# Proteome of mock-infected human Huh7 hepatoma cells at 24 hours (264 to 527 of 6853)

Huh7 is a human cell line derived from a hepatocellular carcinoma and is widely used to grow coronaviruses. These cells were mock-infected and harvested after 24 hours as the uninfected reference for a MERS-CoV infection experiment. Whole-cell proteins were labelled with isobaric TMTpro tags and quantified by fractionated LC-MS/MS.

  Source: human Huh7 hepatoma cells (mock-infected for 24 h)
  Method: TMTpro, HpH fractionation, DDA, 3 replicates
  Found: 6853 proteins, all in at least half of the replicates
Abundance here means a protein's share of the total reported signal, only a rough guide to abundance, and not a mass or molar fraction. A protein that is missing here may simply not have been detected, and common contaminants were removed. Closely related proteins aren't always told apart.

rank	symbol	description	abundance (ppm)
264	FH	Fumarate hydratase, mitochondrial	670
265	LAP3	Cytosol aminopeptidase	670
266	KPNB1	Importin subunit beta-1	670
267	CS	Citrate synthase, mitochondrial	660
268	SSB	Lupus La protein	660
269	PCNA	Proliferating cell nuclear antigen	650
270	HADHB	Trifunctional enzyme subunit beta, mitochondrial	650
271	CHD4	Chromodomain-helicase-DNA-binding protein 4	650
272	MARCKS	Myristoylated alanine-rich C-kinase substrate	650
273	LRPAP1	Alpha-2-macroglobulin receptor-associated protein	650
274	DHX15	ATP-dependent RNA helicase DHX15	640
275	TRAP1	Heat shock protein 75 kDa, mitochondrial	640
276	COPB1	Coatomer subunit beta	640
277	TJP2	Tight junction protein 2	640
278	RPL17	Large ribosomal subunit protein uL22	640
279	KHSRP	Far upstream element-binding protein 2	640
280	CAT	Catalase	640
281	ACO2	Aconitate hydratase, mitochondrial	640
282	DDX17	Probable ATP-dependent RNA helicase DDX17	640
283	LARS1	Leucine--tRNA ligase, cytoplasmic	640
284	ACADSB	Short/branched chain specific acyl-CoA dehydrogenase, mitochondrial	640
285	RPS10	Small ribosomal subunit protein eS10	640
286	MCM5	DNA replication licensing factor MCM5	630
287	PGD	6-phosphogluconate dehydrogenase, decarboxylating	630
288	PA2G4	Proliferation-associated protein 2G4	630
289	MYO1B	Unconventional myosin-Ib	630
290	SRSF3	Serine/arginine-rich splicing factor 3	630
291	THRAP3	Thyroid hormone receptor-associated protein 3	630
292	RPS6	Small ribosomal subunit protein eS6	620
293	ALDH4A1	Delta-1-pyrroline-5-carboxylate dehydrogenase, mitochondrial	620
294	YWHAZ	14-3-3 protein zeta/delta	620
295	RARS1	Arginine--tRNA ligase, cytoplasmic	620
296	ITGB1	Integrin beta-1	620
297	PHB1	Prohibitin 1	620
298	RPS23	Small ribosomal subunit protein uS12	620
299	CPD	Carboxypeptidase D	610
300	CTNNA1	Catenin alpha-1	610
301	DDX5	Probable ATP-dependent RNA helicase DDX5	610
302	EFTUD2	116 kDa U5 small nuclear ribonucleoprotein component	610
303	RPL23A	Large ribosomal subunit protein uL23	610
304	LRRC59	Leucine-rich repeat-containing protein 59	610
305	MYBBP1A	Myb-binding protein 1A	600
306	RALY	RNA-binding protein Raly	600
307	NOP56	Nucleolar protein 56	600
308	MACF1	Microtubule-actin cross-linking factor 1, isoforms 1/2/3/4/5	600
309	SERBP1	SERPINE1 mRNA-binding protein 1	590
310	RPL15	Large ribosomal subunit protein eL15	590
311	PDIA6	Protein disulfide-isomerase A6	590
312	RPL23	Large ribosomal subunit protein uL14	590
313	RPL19	Large ribosomal subunit protein eL19	590
314	XPO1	Exportin-1	580
315	PSMD1	26S proteasome non-ATPase regulatory subunit 1	580
316	MYO18A	Unconventional myosin-XVIIIa	580
317	SF3A1	Splicing factor 3A subunit 1	580
318	ALDH7A1	Alpha-aminoadipic semialdehyde dehydrogenase	580
319	MTHFD1	C-1-tetrahydrofolate synthase, cytoplasmic	580
320	MCM4	DNA replication licensing factor MCM4	580
321	HSPA1A	Heat shock 70 kDa protein 1A	580
322	NUP205	Nuclear pore complex protein Nup205	570
323	HMGCS1	Hydroxymethylglutaryl-CoA synthase, cytoplasmic	570
324	MDN1	Midasin	570
325	NPEPPS	Puromycin-sensitive aminopeptidase	570
326	CGN	Cingulin	570
327	APOE	Apolipoprotein E	570
328	ASL	Argininosuccinate lyase	570
329	TPT1	Translationally-controlled tumor protein	560
330	CCAR2	Cell cycle and apoptosis regulator protein 2	560
331	CORO1C	Coronin-1C	560
332	DPP3	Dipeptidyl peptidase 3	560
333	ETFA	Electron transfer flavoprotein subunit alpha, mitochondrial	550
334	VDAC2	Non-selective voltage-gated ion channel VDAC2	550
335	ALDH6A1	Methylmalonate-semialdehyde/malonate-semialdehyde dehydrogenase [acylating], mitochondrial	550
336	ACACA	Acetyl-CoA carboxylase 1	550
337	PLS3	Plastin-3	550
338	RPS11	Small ribosomal subunit protein uS17	550
339	NASP	Nuclear autoantigenic sperm protein	550
340	CACYBP	Calcyclin-binding protein	550
341	RPL13	Large ribosomal subunit protein eL13	550
342	MCCC2	Methylcrotonoyl-CoA carboxylase beta chain, mitochondrial	550
343	EIF4B	Eukaryotic translation initiation factor 4B	550
344	CFL1	Cofilin-1	550
345	UQCRC2	Cytochrome b-c1 complex subunit 2, mitochondrial	540
346	RAD23B	UV excision repair protein RAD23 homolog B	540
347	PLOD2	Procollagen-lysine,2-oxoglutarate 5-dioxygenase 2	540
348	ACADVL	Very long-chain specific acyl-CoA dehydrogenase, mitochondrial	540
349	SUPT16H	FACT complex subunit SPT16	540
350	SF3A3	Splicing factor 3A subunit 3	540
351	GPC3	Glypican-3	540
352	KIF5B	Kinesin-1 heavy chain	540
353	SYNCRIP	Heterogeneous nuclear ribonucleoprotein Q	540
354	UGDH	UDP-glucose 6-dehydrogenase	540
355	ANP32A	Acidic leucine-rich nuclear phosphoprotein 32 family member A	540
356	STRAP	Serine-threonine kinase receptor-associated protein	540
357	COPG1	Coatomer subunit gamma-1	530
358	PABPC4	Polyadenylate-binding protein 4	530
359	MARS1	Methionine--tRNA ligase, cytoplasmic	530
360	YARS1	Tyrosine--tRNA ligase, cytoplasmic	530
361	LONP1	Lon protease homolog, mitochondrial	530
362	STAU1	Double-stranded RNA-binding protein Staufen homolog 1	530
363	GFPT1	Glutamine--fructose-6-phosphate aminotransferase [isomerizing] 1	530
364	TBRG4	FAST kinase domain-containing protein 4	530
365	RUVBL2	RuvB-like 2	530
366	FEN1	Flap endonuclease 1	530
367	LMO7	LIM domain only protein 7	530
368	HMGB2	High mobility group protein B2	520
369	PRDX2	Peroxiredoxin-2	520
370	PDCD11	Protein RRP5 homolog	520
371	SET	Protein SET	520
372	MAN1A1	Mannosyl-oligosaccharide 1,2-alpha-mannosidase IA	520
373	EEF1B2	Elongation factor 1-beta	520
374	RAN	GTP-binding nuclear protein Ran	520
375	RPL28	Large ribosomal subunit protein eL28	510
376	ANXA4	Annexin A4	510
377	ARID3A	AT-rich interactive domain-containing protein 3A	510
378	GOT1	Aspartate aminotransferase, cytoplasmic	510
379	MDH1	Malate dehydrogenase, cytoplasmic	510
380	GSTO1	Glutathione S-transferase omega-1	510
381	PARK7	Parkinson disease protein 7	510
382	HSPH1	Heat shock protein 105 kDa	510
383	TCERG1	Transcription elongation regulator 1	510
384	NUP93	Nuclear pore complex protein Nup93	510
385	DHCR24	Delta(24)-sterol reductase	510
386	DYNC1LI1	Cytoplasmic dynein 1 light intermediate chain 1	510
387	PUF60	Poly(U)-binding-splicing factor PUF60	510
388	PPA2	Inorganic pyrophosphatase 2, mitochondrial	500
389	HNRNPH1	Heterogeneous nuclear ribonucleoprotein H	500
390	PRPF19	Pre-mRNA-processing factor 19	500
391	GDI2	Rab GDP dissociation inhibitor beta	500
392	ARHGAP5	Rho GTPase-activating protein 5	500
393	RPS7	Small ribosomal subunit protein eS7	500
394	SAFB	Scaffold attachment factor B1	500
395	EIF4G2	Eukaryotic translation initiation factor 4 gamma 2	500
396	ICAM1	Intercellular adhesion molecule 1	500
397	DDX46	Probable ATP-dependent RNA helicase DDX46	500
398	USP14	Ubiquitin carboxyl-terminal hydrolase 14	500
399	RPL13A	Large ribosomal subunit protein uL13	500
400	IMPDH2	Inosine-5'-monophosphate dehydrogenase 2	500
401	CUL2	Cullin-2	490
402	PSMA1	Proteasome subunit alpha type-1	490
403	SMC2	Structural maintenance of chromosomes protein 2	490
404	RPS4X	Small ribosomal subunit protein eS4, X isoform	490
405	RPS25	Small ribosomal subunit protein eS25	490
406	RPL8	Large ribosomal subunit protein uL2	490
407	RPL9	Large ribosomal subunit protein uL6	490
408	BCAP31	B-cell receptor-associated protein 31	490
409	SMCHD1	Structural maintenance of chromosomes flexible hinge domain-containing protein 1	490
410	RPS15	Small ribosomal subunit protein uS19	490
411	PDHA1	Pyruvate dehydrogenase E1 component subunit alpha, somatic form, mitochondrial	490
412	TOMM70	Mitochondrial import receptor subunit TOM70	490
413	ST13	Hsc70-interacting protein	490
414	LETM1	Mitochondrial proton/calcium exchanger protein	490
415	AFG3L2	Mitochondrial inner membrane m-AAA protease component AFG3L2	490
416	NNT	NAD(P) transhydrogenase, mitochondrial	490
417	EIF2S1	Eukaryotic translation initiation factor 2 subunit 1	480
418	SCFD1	Sec1 family domain-containing protein 1	480
419	CBX5	Chromobox protein homolog 5	480
420	PRPF6	Pre-mRNA-processing factor 6	480
421	SLC3A2	Amino acid transporter heavy chain SLC3A2	480
422	RPS18	Small ribosomal subunit protein uS13	480
423	CSDE1	Cold shock domain-containing protein E1	480
424	CKAP5	Cytoskeleton-associated protein 5	480
425	PRRC2C	Protein PRRC2C	480
426	EHHADH	Peroxisomal bifunctional enzyme	480
427	PSMD3	26S proteasome non-ATPase regulatory subunit 3	480
428	UGP2	UTP--glucose-1-phosphate uridylyltransferase	480
429	AGPS	Alkyldihydroxyacetonephosphate synthase, peroxisomal	480
430	HNRNPA0	Heterogeneous nuclear ribonucleoprotein A0	480
431	PRMT1	Protein arginine N-methyltransferase 1	480
432	PSMC4	26S proteasome regulatory subunit 6B	470
433	SRSF9	Serine/arginine-rich splicing factor 9	470
434	EIF3C	Eukaryotic translation initiation factor 3 subunit C	470
435	GLG1	Golgi apparatus protein 1	470
436	EIF2S3	Eukaryotic translation initiation factor 2 subunit 3	470
437	LRP1	Prolow-density lipoprotein receptor-related protein 1	470
438	RBMX	RNA-binding motif protein, X chromosome	470
439	CNOT1	CCR4-NOT transcription complex subunit 1	470
440	TECR	Very-long-chain enoyl-CoA reductase	470
441	NOP2	28S rRNA (cytosine(4447)-C(5))-methyltransferase	470
442	MIA3	Transport and Golgi organization protein 1 homolog	470
443	A1CF	APOBEC1 complementation factor	470
444	PYCR1	Pyrroline-5-carboxylate reductase 1, mitochondrial	470
445	SUPT6H	Transcription elongation factor SPT6	470
446	ARCN1	Coatomer subunit delta	470
447	PRPF40A	Pre-mRNA-processing factor 40 homolog A	460
448	PRDX4	Peroxiredoxin-4	460
449	EIF3I	Eukaryotic translation initiation factor 3 subunit I	460
450	SRP14	Signal recognition particle 14 kDa protein	460
451	CYCS	Cytochrome c	460
452	BCLAF1	Bcl-2-associated transcription factor 1	460
453	FUBP1	Far upstream element-binding protein 1	460
454	ANXA5	Annexin A5	460
455	SACM1L	Phosphatidylinositol-3-phosphatase SAC1	460
456	HMGA2	High mobility group protein HMGI-C	460
457	TMPO	Lamina-associated polypeptide 2, isoform alpha	460
458	NUP98	Nuclear pore complex protein Nup98-Nup96	460
459	RTCB	RNA-splicing ligase RtcB homolog	450
460	MCM7	DNA replication licensing factor MCM7	450
461	RBM28	RNA-binding protein 28	450
462	CLIC1	Chloride intracellular channel protein 1	450
463	USO1	General vesicular transport factor p115	450
464	CPT2	Carnitine O-palmitoyltransferase 2, mitochondrial	450
465	SRRT	Serrate RNA effector molecule homolog	450
466	UBR4	E3 ubiquitin-protein ligase UBR4	450
467	RPS16	Small ribosomal subunit protein uS9	450
468	EIF5B	Eukaryotic translation initiation factor 5B	450
469	SDF4	45 kDa calcium-binding protein	450
470	PEBP1	Phosphatidylethanolamine-binding protein 1	450
471	GTPBP4	GTP-binding protein 4	450
472	ESYT1	Extended synaptotagmin-1	450
473	ILF2	Interleukin enhancer-binding factor 2	450
474	HNRNPR	Heterogeneous nuclear ribonucleoprotein R	450
475	RANGAP1	Ran GTPase-activating protein 1	440
476	TXNDC5	Thioredoxin domain-containing protein 5	440
477	STMN1	Stathmin	440
478	CRYZ	Quinone oxidoreductase	440
479	RANBP1	Ran-specific GTPase-activating protein	440
480	RPS15A	Small ribosomal subunit protein uS8	440
481	ATP5F1C	ATP synthase F(1) complex subunit gamma, mitochondrial	440
482	RAB1A	Ras-related protein Rab-1A	440
483	NSF	Vesicle-fusing ATPase	440
484	FBL	rRNA 2'-O-methyltransferase fibrillarin	440
485	UQCRC1	Cytochrome b-c1 complex subunit 1, mitochondrial	440
486	OAT	Ornithine aminotransferase, mitochondrial	440
487	IDE	Insulin-degrading enzyme	440
488	SEC63	Translocation protein SEC63 homolog	440
489	ABCF1	ATP-binding cassette sub-family F member 1	440
490	TPP2	Tripeptidyl-peptidase 2	430
491	HEXB	Beta-hexosaminidase subunit beta	430
492	RSL1D1	Ribosomal L1 domain-containing protein 1	430
493	ATXN2L	Ataxin-2-like protein	430
494	MTA2	Metastasis-associated protein MTA2	430
495	SLC16A3	Monocarboxylate transporter 4	430
496	VWA8	von Willebrand factor A domain-containing protein 8	430
497	EIF3L	Eukaryotic translation initiation factor 3 subunit L	430
498	CTNND1	Catenin delta-1	430
499	GSR	Glutathione reductase, mitochondrial	430
500	DIAPH1	Protein diaphanous homolog 1	430
501	SEC23A	Protein transport protein Sec23A	430
502	NOP58	Nucleolar protein 58	430
503	AHCYL1	S-adenosylhomocysteine hydrolase-like protein 1	420
504	SMARCA1	SWI/SNF-related matrix-associated actin-dependent regulator of chromatin subfamily A member 1	420
505	LMAN1	Protein ERGIC-53	420
506	LASP1	LIM and SH3 domain protein 1	420
507	SRP72	Signal recognition particle subunit SRP72	420
508	LGALS3	Galectin-3	420
509	GOLM1	Golgi membrane protein 1	420
510	SLC25A20	Mitochondrial carnitine/acylcarnitine carrier protein	420
511	ZNF638	Zinc finger protein 638	420
512	HCFC1	Host cell factor 1	420
513	ERLIN1	Erlin-1	420
514	RPS8	Small ribosomal subunit protein eS8	420
515	PSMC3	26S proteasome regulatory subunit 6A	420
516	ABCD3	ATP-binding cassette sub-family D member 3	420
517	UTP20	Small subunit processome component 20 homolog	410
518	SSRP1	FACT complex subunit SSRP1	410
519	DDOST	Dolichyl-diphosphooligosaccharide--protein glycosyltransferase 48 kDa subunit	410
520	MAN2A1	Alpha-mannosidase 2	410
521	KHDRBS1	KH domain-containing, RNA-binding, signal transduction-associated protein 1	410
522	SUB1	Activated RNA polymerase II transcriptional coactivator p15	410
523	RPS28	Small ribosomal subunit protein eS28	410
524	PSMA7	Proteasome subunit alpha type-7	410
525	FLNC	Filamin-C	410
526	CAPZB	F-actin-capping protein subunit beta	410
527	RUVBL1	RuvB-like 1	410